**PXM16 – Insulin-degrading enzyme-like 1, peroxisomal, Arabidopsis thaliana [O22941]**

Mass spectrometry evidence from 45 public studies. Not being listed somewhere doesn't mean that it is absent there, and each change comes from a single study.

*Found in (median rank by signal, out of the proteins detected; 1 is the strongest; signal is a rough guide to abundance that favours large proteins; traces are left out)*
leaf epidermis (Arabidopsis thaliana with Fusarium graminearum) | #510 of 3600 (1 study)
leaf epidermis | #560 of 3700 (1 study)
root | #880 of 5700 (6 studies, 38 to 1500)
cell suspension culture | #900 of 4800 (1 study)
whole plant | #980 of 4600 (5 studies, 440 to 5700)
mature pollen | #940 of 3700 (1 study)
seedling | #1200 of 4300 (15 studies, middle half 780 to 1500)
seed | #2200 of 7800 (1 study)
shoot | #1700 of 4400 (5 studies, 580 to 1800)
leaf | #1400 of 3200 (6 studies, 840 to 2000)
cultured cells | #1500 of 3500 (3 studies, 1200 to 2800)
dry seed | #1400 of 2800 (1 study)
rosette | #1500 of 3100 (4 studies, 1100 to 2000)
seedling (Arabidopsis thaliana with Actinacidiphila cocklensis) | #1600 of 2400 (1 study)

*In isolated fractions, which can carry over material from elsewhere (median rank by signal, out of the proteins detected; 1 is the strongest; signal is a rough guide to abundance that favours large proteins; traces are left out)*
hypocotyl, cytosol | #410 of 2900 (1 study)
cell suspension culture, soluble fraction | #750 of 6000 (1 study)

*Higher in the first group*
seedlings of Arabidopsis thaliana Col-0; gun1-101 clpc1 double mutant (20 days) vs wild type (11 days): 1.5x (n=3)
3-day-old Arabidopsis thaliana seedlings; bpg2 mutant with heterozygous uS10c deletion vs wild type: 1.7x (n=3)
whole Arabidopsis thaliana plants; var1-1 mutant vs wild type, under cold stress at 12 °C: 1.6x (n=3)